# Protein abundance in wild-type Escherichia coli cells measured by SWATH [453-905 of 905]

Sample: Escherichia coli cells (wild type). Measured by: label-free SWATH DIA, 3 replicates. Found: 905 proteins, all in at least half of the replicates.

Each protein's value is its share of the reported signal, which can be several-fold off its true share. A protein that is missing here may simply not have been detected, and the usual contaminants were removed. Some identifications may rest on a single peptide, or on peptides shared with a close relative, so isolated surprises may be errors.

rank	gene	accession	description	abundance (ppm)
453	pyrH	P0A7E9	Uridylate kinase	330
454	proC	P0A9L8	Pyrroline-5-carboxylate reductase	330
455	ppnN	P0ADR8	Pyrimidine/purine nucleotide 5'-monophosphate nucleosidase	330
456	glyQ	P00960	Glycine--tRNA ligase alpha subunit	330
457	puuC	P23883	NADP/NAD-dependent aldehyde dehydrogenase PuuC	330
458	yrdA	P0A9W9	Protein YrdA	330
459	gshB	P04425	Glutathione synthetase	330
460	ggt	P18956	Glutathione hydrolase proenzyme	330
461	aroG	P0AB91	Phospho-2-dehydro-3-deoxyheptonate aldolase, Phe-sensitive	320
462	apt	P69503	Adenine phosphoribosyltransferase	320
463	yncE	P76116	Uncharacterized protein YncE	320
464	rpoZ	P0A800	DNA-directed RNA polymerase subunit omega	320
465	gnsB	P77695	Protein GnsB	320
466	cysH	P17854	Phosphoadenosine 5'-phosphosulfate reductase	320
467	pdxB	P05459	Erythronate-4-phosphate dehydrogenase	320
468	prfC	P0A7I4	Peptide chain release factor RF3	320
469	mtnN	P0AF12	5'-methylthioadenosine/S-adenosylhomocysteine nucleosidase	310
470	cmk	P0A6I0	Cytidylate kinase	310
471	gltB	P09831	Glutamate synthase [NADPH] large chain	310
472	purU	P37051	Formyltetrahydrofolate deformylase	310
473	elbB	P0ABU5	Glyoxalase ElbB	310
474	lsrF	P76143	3-hydroxy-5-phosphonooxypentane-2,4-dione thiolase	310
475	nadB	P10902	L-aspartate oxidase	310
476	nlpD	P0ADA3	Murein hydrolase activator NlpD	300
477	nagE	P09323	PTS system N-acetylglucosamine-specific EIICBA component	300
478	nrdA	P00452	Ribonucleoside-diphosphate reductase 1 subunit alpha	300
479	rpmF	P0A7N4	Large ribosomal subunit protein bL32	300
480	dkgA	Q46857	Methylglyoxal reductase DkgA	300
481	ppiA	P0AFL3	Peptidyl-prolyl cis-trans isomerase A	290
482	fabF	P0AAI5	3-oxoacyl-[acyl-carrier-protein] synthase 2	290
483	grxD	P0AC69	Glutaredoxin 4	290
484	hinT	P0ACE7	Purine nucleoside phosphoramidase	290
485	fre	P0AEN1	NAD(P)H-flavin reductase	290
486	hemX	P09127	Protein HemX	290
487	puuB	P37906	Gamma-glutamylputrescine oxidoreductase	280
488	chrR	P0AGE6	Quinone reductase	280
489	hslO	P0A6Y5	33 kDa chaperonin	280
490	murA	P0A749	UDP-N-acetylglucosamine 1-carboxyvinyltransferase	280
491	ompR	P0AA16	DNA-binding dual transcriptional regulator OmpR	280
492	ychF	P0ABU2	Ribosome-binding ATPase YchF	270
493	hchA	P31658	Protein/nucleic acid deglycase 1	270
494	moaB	P0AEZ9	Molybdenum cofactor biosynthesis protein B	270
495	pheA	P0A9J8	Bifunctional chorismate mutase/prephenate dehydratase	270
496	purR	P0ACP7	HTH-type transcriptional repressor PurR	260
497	bglA	Q46829	6-phospho-beta-glucosidase BglA	260
498	rob	P0ACI0	Right origin-binding protein	260
499	wzzB	P76372	Chain length determinant protein	250
500	ugpB	P0AG80	sn-glycerol-3-phosphate-binding periplasmic protein UgpB	250
501	hisC	P06986	Histidinol-phosphate aminotransferase	250
502	rpoD	P00579	RNA polymerase sigma factor RpoD	250
503	glcG	P0AEQ1	Protein GlcG	250
504	rpiA	P0A7Z0	Ribose-5-phosphate isomerase A	250
505	degQ	P39099	Periplasmic pH-dependent serine endoprotease DegQ	250
506	hemB	P0ACB2	Delta-aminolevulinic acid dehydratase	250
507	folX	P0AC19	Dihydroneopterin triphosphate 2'-epimerase	240
508	thrC	P00934	Threonine synthase	240
509	ybgI	P0AFP6	GTP cyclohydrolase 1 type 2 homolog	240
510	grpE	P09372	Protein GrpE	240
511	yccJ	P0AB14	Uncharacterized protein YccJ	240
512	sseA	P31142	3-mercaptopyruvate sulfurtransferase	240
513	pntA	P07001	NAD(P) transhydrogenase subunit alpha	240
514	ybhC	P46130	Putative acyl-CoA thioester hydrolase YbhC	240
515	pdxI	P25906	Pyridoxine 4-dehydrogenase	240
516	lptA	P0ADV1	Lipopolysaccharide export system protein LptA	240
517	fnr	P0A9E5	Fumarate and nitrate reduction regulatory protein	240
518	lrp	P0ACJ0	Leucine-responsive regulatory protein	240
519	pncB	P18133	Nicotinate phosphoribosyltransferase	230
520	eco	P23827	Ecotin	230
521	tsuB	P33014	Putative sulfur carrier protein TsuB	230
522	yceD	P0AB28	Large ribosomal RNA subunit accumulation protein YceD	230
523	ycfP	P0A8E1	UPF0227 protein YcfP	230
524	rhlB	P0A8J8	ATP-dependent RNA helicase RhlB	230
525	cysS	P21888	Cysteine--tRNA ligase	230
526	ycaR	P0AAZ7	UPF0434 protein YcaR	230
527	mioC	P03817	Protein MioC	230
528	ribB	P0A7J0	3,4-dihydroxy-2-butanone 4-phosphate synthase	230
529	zapG	P0ADW3	Z-ring associated protein G	230
530	suhB	P0ADG4	Nus factor SuhB	230
531	yajO	P77735	1-deoxyxylulose-5-phosphate synthase YajO	230
532	engB	P0A6P7	Probable GTP-binding protein EngB	230
533	ybcJ	P0AAS7	Putative RNA-binding protein YbcJ	220
534	126	126		220
535	topA	P06612	DNA topoisomerase 1	220
536	pfkB	P06999	ATP-dependent 6-phosphofructokinase isozyme 2	220
537	lptD	P31554	LPS-assembly protein LptD	220
538	rfbC	P37745	dTDP-4-dehydrorhamnose 3,5-epimerase	220
539	actP	P32705	Cation/acetate symporter ActP	210
540	dcp	P24171	Dipeptidyl carboxypeptidase	210
541	malM	P03841	Maltose operon periplasmic protein	210
542	cspA	P0A9X9	Cold shock protein CspA	210
543	ppnP	P0C037	Pyrimidine/purine nucleoside phosphorylase	210
544	aroH	P00887	Phospho-2-dehydro-3-deoxyheptonate aldolase, Trp-sensitive	210
545	ldhA	P52643	D-lactate dehydrogenase	210
546	ihfB	P0A6Y1	Integration host factor subunit beta	210
547	argG	P0A6E4	Argininosuccinate synthase	210
548	ribC	P0AFU8	Riboflavin synthase	210
549	ispG	P62620	4-hydroxy-3-methylbut-2-en-1-yl diphosphate synthase (flavodoxin)	200
550	malK	P68187	Maltose/maltodextrin import ATP-binding protein MalK	200
551	thiE	P30137	Thiamine-phosphate synthase	200
552	yhgF	P46837	Protein YhgF	200
553	manZ	P69805	PTS system mannose-specific EIID component	200
554	grcA	P68066	Autonomous glycyl radical cofactor	200
555	dppD	P0AAG0	Dipeptide transport ATP-binding protein DppD	200
556	lpoA	P45464	Penicillin-binding protein activator LpoA	190
557	nuoF	P31979	NADH-quinone oxidoreductase subunit F	190
558	kdgR	P76268	HTH-type transcriptional regulator KdgR	190
559	zapB	P0AF36	Cell division protein ZapB	190
560	phoP	P23836	Transcriptional regulatory protein PhoP	190
561	lpxA	P0A722	Acyl-[acyl-carrier-protein]--UDP-N-acetylglucosamine O-acyltransferase	190
562	fldA	P61949	Flavodoxin 1	190
563	ribE	P61714	6,7-dimethyl-8-ribityllumazine synthase	190
564	ilvE	P0AB80	Branched-chain-amino-acid aminotransferase	190
565	thiB	P31550	Thiamine-binding periplasmic protein	190
566	glgP	P0AC86	Glycogen phosphorylase	180
567	pdxJ	P0A794	Pyridoxine 5'-phosphate synthase	180
568	mlaD	P64604	Intermembrane phospholipid transport system binding protein MlaD	180
569	aroB	P07639	3-dehydroquinate synthase	180
570	ybiS	P0AAX8	Probable L,D-transpeptidase YbiS	180
571	panC	P31663	Pantothenate synthetase	180
572	fmt	P23882	Methionyl-tRNA formyltransferase	180
573	damX	P11557	Cell division protein DamX	180
574	ddlA	P0A6J8	D-alanine--D-alanine ligase A	170
575	gor	P06715	Glutathione reductase	170
576	lptB	P0A9V1	Lipopolysaccharide export system ATP-binding protein LptB	170
577	hisB	P06987	Histidine biosynthesis bifunctional protein HisB	170
578	ucpA	P37440	Oxidoreductase UcpA	170
579	yjgR	P39342	Uncharacterized protein YjgR	170
580	gstB	P0ACA7	Glutathione S-transferase GstB	170
581	cpxR	P0AE88	Transcriptional regulatory protein CpxR	170
582	folD	P24186	Bifunctional protein FolD	170
583	mrp	P0AF08	Iron-sulfur cluster carrier protein	170
584	orn	P0A784	Oligoribonuclease	160
585	pspA	P0AFM6	Phage shock protein A	160
586	pepT	P29745	Peptidase T	160
587	prmB	P39199	Ribosomal protein uL3 glutamine methyltransferase	160
588	sspB	P0AFZ3	Stringent starvation protein B	160
589	polA	P00582	DNA polymerase I	160
590	hslV	P0A7B8	ATP-dependent protease subunit HslV	160
591	gdhA	P00370	NADP-specific glutamate dehydrogenase	160
592	fhuA	P06971	Ferrichrome outer membrane transporter/phage receptor	160
593	miaB	P0AEI1	tRNA-2-methylthio-N(6)-dimethylallyladenosine synthase	160
594	tas	P0A9T4	Protein tas	150
595	hisJ	P0AEU0	Histidine-binding periplasmic protein	150
596	rluD	P33643	Ribosomal large subunit pseudouridine synthase D	150
597	exbB	P0ABU7	Biopolymer transport protein ExbB	150
598	fumC	P05042	Fumarate hydratase class II	150
599	ndh	P00393	Type II NADH:quinone oxidoreductase	150
600	ispF	P62617	2-C-methyl-D-erythritol 2,4-cyclodiphosphate synthase	150
601	atpE	P68699	ATP synthase subunit c	150
602	ptsH	P0AA04	Phosphocarrier protein HPr	150
603	ompT	P09169	Protease 7	150
604	hemL	P23893	Glutamate-1-semialdehyde 2,1-aminomutase	150
605	gadC	P63235	Glutamate/gamma-aminobutyrate antiporter	150
606	msrA	P0A744	Peptide methionine sulfoxide reductase MsrA	150
607	uspA	P0AED0	Universal stress protein A	150
608	mukB	P22523	Chromosome partition protein MukB	150
609	acuI	P26646	Probable acrylyl-CoA reductase AcuI	150
610	cysD	P21156	Sulfate adenylyltransferase subunit 2	150
611	srmB	P21507	ATP-dependent RNA helicase SrmB	150
612	rodZ	P27434	Cytoskeleton protein RodZ	140
613	curA	P76113	NADPH-dependent curcumin reductase	140
614	rluB	P37765	Ribosomal large subunit pseudouridine synthase B	140
615	fadA	P21151	3-ketoacyl-CoA thiolase FadA	140
616	yeaD	P39173	Putative glucose-6-phosphate 1-epimerase	140
617	tatA	P69428	Sec-independent protein translocase protein TatA	140
618	ivy	P0AD59	Inhibitor of vertebrate lysozyme	140
619	ycdX	P75914	Probable phosphatase YcdX	140
620	rmf	P0AFW2	Ribosome modulation factor	140
621	bcp	P0AE52	Peroxiredoxin Bcp	140
622	plsB	P0A7A7	Glycerol-3-phosphate acyltransferase	140
623	thiF	P30138	Sulfur carrier protein ThiS adenylyltransferase	140
624	yedD	P31063	Uncharacterized lipoprotein YedD	130
625	nadC	P30011	Nicotinate-nucleotide pyrophosphorylase [carboxylating]	130
626	yhhX	P46853	Uncharacterized oxidoreductase YhhX	130
627	uspE	P0AAC0	Universal stress protein E	130
628	dcyD	P76316	D-cysteine desulfhydrase	130
629	tolB	P0A855	Tol-Pal system protein TolB	130
630	cnoX	P77395	Chaperedoxin	130
631	ispB	P0AD57	Octaprenyl diphosphate synthase	130
632	ibaG	P0A9W6	Acid stress protein IbaG	130
633	yciO	P0AFR4	Uncharacterized protein YciO	130
634	uspF	P37903	Universal stress protein F	130
635	yhjG	P37645	AsmA family protein YhjG	130
636	mog	P0AF03	Molybdopterin adenylyltransferase	130
637	ddpA	P76128	Probable D,D-dipeptide-binding periplasmic protein DdpA	130
638	msrB	P0A746	Peptide methionine sulfoxide reductase MsrB	130
639	yihI	P0A8H6	Der GTPase-activating protein YihI	130
640	udk	P0A8F4	Uridine kinase	130
641	yejK	P33920	Nucleoid-associated protein YejK	130
642	moaD	P30748	Molybdopterin synthase sulfur carrier subunit	130
643	yceH	P29217	UPF0502 protein YceH	130
644	dnaJ	P08622	Chaperone protein DnaJ	130
645	fadE	Q47146	Acyl-coenzyme A dehydrogenase	130
646	mscL	P0A742	Large-conductance mechanosensitive channel	120
647	ydhF	P76187	Oxidoreductase YdhF	120
648	def	P0A6K3	Peptide deformylase	120
649	secG	P0AG99	Protein-export membrane protein SecG	120
650	trmB	P0A8I5	tRNA (guanine-N(7)-)-methyltransferase	120
651	purF	P0AG16	Amidophosphoribosyltransferase	120
652	rlmN	P36979	Dual-specificity RNA methyltransferase RlmN	120
653	smpB	P0A832	SsrA-binding protein	120
654	dapB	P04036	4-hydroxy-tetrahydrodipicolinate reductase	120
655	ptsN	P69829	Nitrogen regulatory protein	120
656	ydhQ	P77552	Protein YdhQ	120
657	frmR	P0AAP3	Transcriptional repressor FrmR	120
658	nrdB	P69924	Ribonucleoside-diphosphate reductase 1 subunit beta	120
659	ltaE	P75823	Low specificity L-threonine aldolase	120
660	tcyP	P77529	L-cystine transporter TcyP	120
661	mgtA	P0ABB8	Magnesium-transporting ATPase, P-type 1	120
662	lsrB	P76142	Autoinducer 2-binding protein LsrB	120
663	cysI	P17846	Sulfite reductase [NADPH] hemoprotein beta-component	120
664	yfiF	P0AGJ5	Uncharacterized tRNA/rRNA methyltransferase YfiF	110
665	hscA	P0A6Z1	Chaperone protein HscA	110
666	yaiA	P0AAN5	Uncharacterized protein YaiA	110
667	atpC	P0A6E6	ATP synthase epsilon chain	110
668	fadD	P69451	Long-chain-fatty-acid--CoA ligase	110
669	dcrB	P0AEE1	Inner membrane lipoprotein DcrB	110
670	P69407	P69407		110
671	rsmB	P36929	Ribosomal RNA small subunit methyltransferase B	110
672	thrA	P00561	Bifunctional aspartokinase/homoserine dehydrogenase 1	110
673	otsA	P31677	Trehalose-6-phosphate synthase	110
674	rapA	P60240	RNA polymerase-associated protein RapA	110
675	erpA	P0ACC3	Iron-sulfur cluster insertion protein ErpA	110
676	yebV	P64503	Uncharacterized protein YebV	110
677	ansA	P0A962	L-asparaginase 1	110
678	psd	P0A8K1	Phosphatidylserine decarboxylase proenzyme	110
679	manA	P00946	Mannose-6-phosphate isomerase	110
680	tmaR	P0A8M6	Pole-localizer protein TmaR	110
681	darP	P0A8X0	Dual-action ribosomal maturation protein DarP	110
682	treA	P13482	Periplasmic trehalase	100
683	yhbS	P63417	Uncharacterized N-acetyltransferase YhbS	100
684	hcxB	P30178	Hydroxycarboxylate dehydrogenase B	100
685	astE	P76215	Succinylglutamate desuccinylase	100
686	lepA	P60785	Elongation factor 4	100
687	rpmI	P0A7Q1	Large ribosomal subunit protein bL35	100
688	malQ	P15977	4-alpha-glucanotransferase	100
689	gmhA	P63224	Phosphoheptose isomerase	100
690	potF	P31133	Putrescine-binding periplasmic protein PotF	98
691	dxs	P77488	1-deoxy-D-xylulose-5-phosphate synthase	98
692	lamB	P02943	Maltoporin	97
693	sufC	P77499	Probable ATP-dependent transporter SufC	97
694	dppF	P37313	Dipeptide transport ATP-binding protein DppF	97
695	ygiF	P30871	Inorganic triphosphatase	97
696	gltD	P09832	Glutamate synthase [NADPH] small chain	96
697	trxB	P0A9P4	Thioredoxin reductase	95
698	rimM	P0A7X6	Ribosome maturation factor RimM	95
699	iscR	P0AGK8	HTH-type transcriptional regulator IscR	95
700	yghA	P0AG84	Uncharacterized oxidoreductase YghA	94
701	hisD	P06988	Histidinol dehydrogenase	94
702	astA	P0AE37	Arginine N-succinyltransferase	94
703	astB	P76216	N-succinylarginine dihydrolase	93
704	bamE	P0A937	Outer membrane protein assembly factor BamE	92
705	raiA	P0AD49	Ribosome-associated inhibitor A	92
706	fadL	P10384	Long-chain fatty acid transport protein	91
707	rdgC	P36767	Recombination-associated protein RdgC	91
708	slyA	P0A8W2	Transcriptional regulator SlyA	91
709	wbbK	P37751	Putative glycosyltransferase WbbK	90
710	wzzE	P0AG00	ECA polysaccharide chain length modulation protein	89
711	yceI	P0A8X2	Protein YceI	89
712	tesB	P0AGG2	Acyl-CoA thioesterase 2	89
713	dnaN	P0A988	Beta sliding clamp	88
714	gsiB	P75797	Glutathione-binding protein GsiB	88
715	bglX	P33363	Periplasmic beta-glucosidase	87
716	dctA	P0A830	Aerobic C4-dicarboxylate transport protein	87
717	nuoA	P0AFC3	NADH-quinone oxidoreductase subunit A	86
718	cycA	P0AAE0	D-serine/D-alanine/glycine transporter	85
719	ygfB	P0A8C4	UPF0149 protein YgfB	85
720	yceF	P0A729	7-methyl-GTP pyrophosphatase	84
721	fdx	P0A9R4	2Fe-2S ferredoxin	84
722	hisG	P60757	ATP phosphoribosyltransferase	83
723	yfeX	P76536	Dye-decolorizing peroxidase YfeX	83
724	ushA	P07024	Protein UshA	83
725	uspG	P39177	Universal stress protein UP12	82
726	dsbC	P0AEG6	Thiol:disulfide interchange protein DsbC	81
727	ydiH	P64476	Uncharacterized protein YdiH	79
728	yagU	P0AAA1	Inner membrane protein YagU	78
729	rcsF	P69411	Outer membrane lipoprotein RcsF	78
730	pdxH	P0AFI7	Pyridoxine/pyridoxamine 5'-phosphate oxidase	78
731	cysQ	P22255	3'(2'),5'-bisphosphate nucleotidase CysQ	78
732	ubiK	Q46868	Ubiquinone biosynthesis accessory factor UbiK	77
733	galE	P09147	UDP-glucose 4-epimerase	77
734	pstS	P0AG82	Phosphate-binding protein PstS	76
735	lexA	P0A7C2	LexA repressor	75
736	ybiT	P0A9U3	Probable ATP-binding protein YbiT	75
737	ydiJ	P77748	D-2-hydroxyglutarate dehydrogenase	75
738	potA	P69874	Spermidine/putrescine import ATP-binding protein PotA	75
739	mfd	P30958	Transcription-repair-coupling factor	74
740	gmk	P60546	Guanylate kinase	74
741	aroK	P0A6D7	Shikimate kinase 1	74
742	ligA	P15042	DNA ligase	73
743	mgsA	P0A731	Methylglyoxal synthase	73
744	fadH	P42593	2,4-dienoyl-CoA reductase [(2E)-enoyl-CoA-producing]	73
745	oppB	P0AFH2	Oligopeptide transport system permease protein OppB	72
746	trxC	P0AGG4	Thioredoxin 2	70
747	ahr	P27250	Aldehyde reductase Ahr	70
748	yciN	P0AB61	Protein YciN	69
749	yciI	P0AB55	Protein YciI	68
750	trpR	P0A881	Trp operon repressor	67
751	ynfB	P76170	UPF0482 protein YnfB	67
752	ycaO	P75838	Ribosomal protein S12 methylthiotransferase accessory factor YcaO	67
753	dut	P06968	Deoxyuridine 5'-triphosphate nucleotidohydrolase	67
754	yhfA	P0ADX1	Protein YhfA	67
755	lipA	P60716	Lipoyl synthase	67
756	moeA	P12281	Molybdopterin molybdenumtransferase	66
757	ftsA	P0ABH0	Cell division protein FtsA	66
758	proP	P0C0L7	Proline/betaine transporter	66
759	thiD	P76422	Hydroxymethylpyrimidine/phosphomethylpyrimidine kinase	66
760	ddlB	P07862	D-alanine--D-alanine ligase B	65
761	ugpC	P10907	sn-glycerol-3-phosphate import ATP-binding protein UgpC	65
762	usg	P08390	USG-1 protein	63
763	frsA	P04335	Esterase FrsA	63
764	sdaB	P30744	L-serine dehydratase 2	63
765	nadA	P11458	Quinolinate synthase	63
766	deoA	P07650	Thymidine phosphorylase	62
767	ilvD	P05791	Dihydroxy-acid dehydratase	62
768	proXp-y	P64483	Multifunctional Ser/Thr-tRNA deacylase ProXp-y	61
769	cysE	P0A9D4	Serine acetyltransferase	61
770	hisF	P60664	Imidazole glycerol phosphate synthase subunit HisF	61
771	fadR	P0A8V6	Fatty acid metabolism regulator protein	60
772	kdsB	P04951	3-deoxy-manno-octulosonate cytidylyltransferase	59
773	efeO	P0AB24	Iron uptake system component EfeO	59
774	rcnB	P64534	Nickel/cobalt homeostasis protein RcnB	58
775	ybeD	P0A8J4	UPF0250 protein YbeD	58
776	lpoB	P0AB38	Penicillin-binding protein activator LpoB	57
777	bolA	P0ABE2	DNA-binding transcriptional regulator BolA	57
778	hdhA	P0AET8	7alpha-hydroxysteroid dehydrogenase	57
779	124	124		57
780	allR	P0ACN4	HTH-type transcriptional repressor AllR	56
781	pth	P0A7D1	Peptidyl-tRNA hydrolase	56
782	aroL	P0A6E1	Shikimate kinase 2	56
783	murD	P14900	UDP-N-acetylmuramoylalanine--D-glutamate ligase	56
784	hflX	P25519	GTPase HflX	55
785	cspD	P0A968	Cold shock-like protein CspD	55
786	fruA	P20966	PTS system fructose-specific EIIB'BC component	55
787	mdoD	P40120	Glucans biosynthesis protein D	55
788	metB	P00935	Cystathionine gamma-synthase	54
789	tsaD	P05852	tRNA N6-adenosine threonylcarbamoyltransferase	53
790	fdoI	P0AEL0	Formate dehydrogenase, cytochrome b556(fdo) subunit	52
791	yjhU	P39356	Uncharacterized transcriptional regulator YjhU	52
792	pyrF	P08244	Orotidine 5'-phosphate decarboxylase	51
793	patA	P42588	Putrescine aminotransferase	51
794	rbsD	P04982	D-ribose pyranase	51
795	pcnB	P0ABF1	Poly(A) polymerase I	51
796	mtlD	P09424	Mannitol-1-phosphate 5-dehydrogenase	51
797	gpr	Q46851	L-glyceraldehyde 3-phosphate reductase	51
798	cpdB	P08331	2',3'-cyclic-nucleotide 2'-phosphodiesterase/3'-nucleotidase	50
799	seqA	P0AFY8	Negative modulator of initiation of replication	50
800	tyrR	P07604	HTH-type transcriptional regulatory protein TyrR	50
801	tldD	P0AGG8	Metalloprotease TldD	50
802	yeaH	P76235	UPF0229 protein YeaH	50
803	msrC	P76270	Free methionine-R-sulfoxide reductase	49
804	proA	P07004	Gamma-glutamyl phosphate reductase	49
805	thyA	P0A884	Thymidylate synthase	49
806	yniA	P77739	Probable ketoamine kinase YniA	49
807	pncA	P21369	Nicotinamidase	49
808	yafV	Q47679	Omega-amidase YafV	49
809	pntB	P0AB67	NAD(P) transhydrogenase subunit beta	49
810	ylaC	P0AAS0	Inner membrane protein YlaC	49
811	ydhR	P0ACX3	Putative monooxygenase YdhR	48
812	yjdI	P0AF59	Uncharacterized protein YjdI	48
813	iscA	P0AAC8	Iron-binding protein IscA	48
814	yccU	P75874	Uncharacterized protein YccU	48
815	ybhB	P12994	UPF0098 protein YbhB	47
816	rsmH	P60390	Ribosomal RNA small subunit methyltransferase H	47
817	nuoB	P0AFC7	NADH-quinone oxidoreductase subunit B	47
818	parC	P0AFI2	DNA topoisomerase 4 subunit A	46
819	yfcZ	P0AD33	UPF0381 protein YfcZ	46
820	rng	P0A9J0	Ribonuclease G	46
821	ydcY	P64455	Uncharacterized protein YdcY	46
822	corA	P0ABI4	Magnesium transport protein CorA	45
823	livJ	P0AD96	Leu/Ile/Val-binding protein	45
824	nlpA	P04846	Lipoprotein 28	45
825	aroD	P05194	3-dehydroquinate dehydratase	44
826	yggL	P38521	Uncharacterized protein YggL	44
827	loiP	P25894	Metalloprotease LoiP	44
828	pepP	P15034	Xaa-Pro aminopeptidase	43
829	coaBC	P0ABQ0	Coenzyme A biosynthesis bifunctional protein CoaBC	43
830	trmJ	P0AE01	tRNA (cytidine/uridine-2'-O-)-methyltransferase TrmJ	42
831	nagA	P0AF18	N-acetylglucosamine-6-phosphate deacetylase	41
832	rluC	P0AA39	Ribosomal large subunit pseudouridine synthase C	41
833	ydcF	P34209	Protein YdcF	41
834	rnr	P21499	Ribonuclease R	41
835	ubiF	P75728	3-demethoxyubiquinol 3-hydroxylase	40
836	rlmL	P75864	Ribosomal RNA large subunit methyltransferase K/L	40
837	yoaB	P0AEB7	RutC family protein YoaB	38
838	ppx	P0AFL6	Exopolyphosphatase	37
839	tyrS	P0AGJ9	Tyrosine--tRNA ligase	37
840	pncC	P0A6G3	Nicotinamide-nucleotide amidohydrolase PncC	37
841	rdgB	P52061	dITP/XTP pyrophosphatase	37
842	glpX	P0A9C9	Fructose-1,6-bisphosphatase 1 class 2	37
843	yjaG	P32680	Uncharacterized protein YjaG	36
844	mppA	P77348	Periplasmic murein peptide-binding protein MppA	36
845	ugpQ	P10908	Glycerophosphodiester phosphodiesterase, cytoplasmic	35
846	hpt	P0A9M2	Hypoxanthine phosphoribosyltransferase	35
847	ynhG	P76193	Probable L,D-transpeptidase YnhG	35
848	gpt	P0A9M5	Xanthine-guanine phosphoribosyltransferase	35
849	glmU	P0ACC7	Bifunctional protein GlmU	35
850	narZ	P19319	Respiratory nitrate reductase 2 alpha chain	35
851	murC	P17952	UDP-N-acetylmuramate--L-alanine ligase	35
852	hemG	P0ACB4	Protoporphyrinogen IX dehydrogenase [quinone]	35
853	ybgS	P0AAV6	Uncharacterized protein YbgS	35
854	sufS	P77444	Cysteine desulfurase	34
855	frdA	P00363	Fumarate reductase flavoprotein subunit	34
856	ybeY	P0A898	Endoribonuclease YbeY	33
857	yhjJ	P37648	Protein YhjJ	33
858	arnA	P77398	Bifunctional polymyxin resistance protein ArnA	33
859	yqjE	P64585	Inner membrane protein YqjE	33
860	uvrA	P0A698	UvrABC system protein A	33
861	selB	P14081	Selenocysteine-specific elongation factor	32
862	ppsR	P0A8A4	Phosphoenolpyruvate synthase regulatory protein	32
863	zapA	P0ADS2	Cell division protein ZapA	32
864	clsA	P0A6H8	Cardiolipin synthase A	31
865	glpD	P13035	Aerobic glycerol-3-phosphate dehydrogenase	31
866	yidA	P0A8Y5	Sugar phosphatase YidA	30
867	yggX	P0A8P3	Probable Fe(2+)-trafficking protein	30
868	coaD	P0A6I6	Phosphopantetheine adenylyltransferase	30
869	gss	P0AES0	Bifunctional glutathionylspermidine synthetase/amidase	30
870	rffH	P61887	Glucose-1-phosphate thymidylyltransferase 2	29
871	selD	P16456	Selenide, water dikinase	29
872	rpsN	P0AG59	Small ribosomal subunit protein uS14	28
873	rpoS	P13445	RNA polymerase sigma factor RpoS	28
874	folP	P0AC13	Dihydropteroate synthase	28
875	yqjH	Q46871	NADPH-dependent ferric-chelate reductase	28
876	cysA	P16676	Sulfate/thiosulfate import ATP-binding protein CysA	28
877	ampD	P13016	1,6-anhydro-N-acetylmuramyl-L-alanine amidase AmpD	27
878	pdxA	P19624	4-hydroxythreonine-4-phosphate dehydrogenase	27
879	queC	P77756	7-cyano-7-deazaguanine synthase	27
880	oppC	P0AFH6	Oligopeptide transport system permease protein OppC	26
881	rfbD	P37760	dTDP-4-dehydrorhamnose reductase	26
882	yfgM	P76576	Ancillary SecYEG translocon subunit	25
883	pdxY	P77150	Pyridoxal kinase PdxY	24
884	aphA	P0AE22	Class B acid phosphatase	24
885	queF	Q46920	NADPH-dependent 7-cyano-7-deazaguanine reductase	23
886	ydfK	P76154	Cold shock protein YdfK	23
887	rffG	P27830	dTDP-glucose 4,6-dehydratase 2	23
888	yhiI	P37626	Uncharacterized protein YhiI	23
889	gpsA	P0A6S7	Glycerol-3-phosphate dehydrogenase [NAD(P)+]	22
890	yggS	P67080	Pyridoxal phosphate homeostasis protein	21
891	rlpA	P10100	Endolytic peptidoglycan transglycosylase RlpA	20
892	wecC	P27829	UDP-N-acetyl-D-mannosamine dehydrogenase	20
893	fimA	P04128	Type-1 fimbrial protein, A chain	19
894	hemY	P0ACB7	Protein HemY	19
895	ppk	P0A7B1	Polyphosphate kinase	18
896	ycdY	P75915	Chaperone protein YcdY	18
897	ygiB	P0ADT2	UPF0441 protein YgiB	17
898	cpoB	P45955	Cell division coordinator CpoB	15
899	dhaL	P76014	PEP-dependent dihydroxyacetone kinase, ADP-binding subunit DhaL	14
900	csrA	P69913	Carbon storage regulator	13
901	yfdH	P77293	Prophage bactoprenol glucosyl transferase homolog	12
902	aroE	P15770	Shikimate dehydrogenase (NADP(+))	7.7
903	csdE	P0AGF2	Sulfur acceptor protein CsdE	7.6
904	wecE	P27833	dTDP-4-amino-4,6-dideoxygalactose transaminase	5.6
905	thiL	P0AGG0	Thiamine-monophosphate kinase	5.1